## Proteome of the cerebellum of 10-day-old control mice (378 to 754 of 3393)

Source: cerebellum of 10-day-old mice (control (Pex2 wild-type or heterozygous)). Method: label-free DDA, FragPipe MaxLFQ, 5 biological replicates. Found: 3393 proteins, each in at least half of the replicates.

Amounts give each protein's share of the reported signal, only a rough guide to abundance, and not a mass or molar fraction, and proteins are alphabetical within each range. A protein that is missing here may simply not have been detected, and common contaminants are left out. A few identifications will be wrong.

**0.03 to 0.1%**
Actr2
Actr3
Alyref
Anp32e
Ap1s1
Arf4
Arf5
Arpc4
Atp2b1
Atp5f1d
Atp6v0a1
Blmh
Bsg
Cand1
Cap1
Capzb
Cfl2
Ckmt1
Cnot1
Cotl1
Cox6c
Cplx1
Cyc1
Ddah2
Ddx3x
Dld
Dlst
Drg2
Eef1d
Elavl1
Etfb
Fscn1
Gnai2
Gnaq
Hnrnpdl
Hnrnpul2
Hspa9
Lasp1
Macroh2a2
Magoh
Map2
Mtch2
Myl12b
Nap1l1
Ndrg3
Ndufb4
Ndufs1
Ndufs3
Nfib
Npepps
Nsf
Otub1
Pa2g4
Pcbp3
Pdhb
Ppp3ca
Psma1
Psma4
Psma5
Psmb5
Psmd6
Ptbp2
Ptprz1
Pygb
Rab1a
Rab5c
Ranbp1
Rhoa
Rpl10
Rpl13a
Rpl29
Rpl30
Rpl38
Rpn1
Rps11
Rps15
Rps21
Rps5
Rps7
Rtn3
Sar1b
Septin3
Serpinh1
Sf1
Snap91
Snrpd1
Snrpd2
Snrpe
Spock2
St13
Syn2
Syngr3
Syt1
Tcp1
Tnc
U2af2
Ube2n
Ube2v1
Uqcr10
Uqcrc1
Uqcrfs1
Vapa
Vps35
Wdr1

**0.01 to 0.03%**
Aars1
Acly
Acot1
Acp1
Add1
Ahcy
Ahcyl1
Ahsa1
Ahsg
Ak1
Akr1a1
Amph
Anxa6
Ap1b1
Ap2a1
Ap2a2
Ap2s1
Apex1
Api5
Arl3
Arl8a
Arl8b
Arpc2
Arpc5
Atp1b3
Atp5me
Atp6v1h
Bcas1
Blvrb
Btf3l4
C1qbp
Ca2
Cadm4
Cadps
Camk2d
Camk4
Caprin1
Capza1
Casp3
Cbr1
Cd81
Cdc37
Cdc42
Cdh4
Cend1
Cirbp
Cisd1
Ckap4
Clic4
Cmpk1
Cndp2
Cnn3
Cnrip1
Cntn2
Coro1c
Cox6b1
Cplx2
Dars1
Dazap1
Dctn1
Ddah1
Ddost
Ddt
Ddx1
Ddx17
Ddx39a
Ddx6
Dek
Dhx15
Dlat
Dnm1l
Dync1i2
Dync1li1
Eif3d
Eif4a2
Eif4a3
Eif4h
Elavl3
Elavl4
Epb41l1
Erc1
Erp29
Ezr
Fam98b
Fbl
Fh
Fkbp2
Fkbp3
Fkbp4
G3bp1
Ganab
Gars1
Gatd3
Gfus
Glod4
Glrx3
Glul
Gmfb
Gnb2
Gria1
Gsk3b
Gsr
Gstm1
Gtf2i
H2ax
Hacd3
Hadhb
Hdac2
Hdlbp
Hint1
Hk1
Hmgcs1
Hnrnpf
Hnrnph2
Hnrnpll
Hp1bp3
Hpcal1
Hsph1
Idh2
Idh3g
Ilf3
Impa1
Itpa
Jpt1
Kctd12
Kif5c
Kpnb1
L1cam
Lbr
Lin7a
Lmnb2
Lrrc59
Lsamp
Lta4h
Map1a
Map1lc3b
Map4
Mapk1
Mapre2
Mtco1
Myl6
Nap1l4
Napb
Nasp
Ndufa12
Ndufa13
Ndufa4
Ndufa7
Ndufa8
Ndufa9
Ndufb10
Ndufs2
Ndufv1
Nefh
Nova2
Nptn
Nsfl1c
Nudt21
Ogdh
Ola1
Pafah1b1
Paics
Pak1
Palm
Pc
Pdap1
Pfkm
Pgd
Pgrmc1
Phb1
Phyhip
Phyhipl
Pitpna
Ppp1ca
Ppp1r14b
Prdx6
Prep
Prkaca
Prkar2b
Prkcg
Prkci
Prmt1
Prpf19
Psma2
Psma3
Psmb1
Psmb3
Psmb6
Psmc1
Psmc3
Psmc5
Psmd1
Psmd11
Psmd12
Psmd2
Psmd3
Psmd4
Pspc1
Ptbp1
Puf60
Pura
Qdpr
Rab6a
Rala
Raly
Rap1b
Rbm39
Rbm8a
Rdx
Rfc3
Rpl18a
Rpl28
Rpl32
Rpl35a
Rpn2
Rps12
Rps17
Rps6ka1
Ruvbl1
Safb
Sars1
Scrn1
Sdha
Sdhb
Sec22b
Sec31a
Septin6
Serbp1
Sf3a1
Sf3b3
Sh3bgrl3
Sirt2
Slc12a5
Slc1a2
Slc1a6
Slc25a11
Slc25a12
Slc4a4
Slc6a1
Slc7a5
Snd1
Snrnp200
Snrnp70
Snrpa
Snrpf
Ssb
Stx12
Sucla2
Suclg1
Sv2a
Syt2
Tdrkh
Tmed10
Tmod2
Top2b
Tra2a
Tsn
Tst
Tufm
Txnl1
Ube2d3
Ube2i
Ube2k
Uqcrq
Usp5
Vamp2
Vat1
Vat1l
Vsnl1
Xpnpep1
Yars1
Ykt6
Zbtb18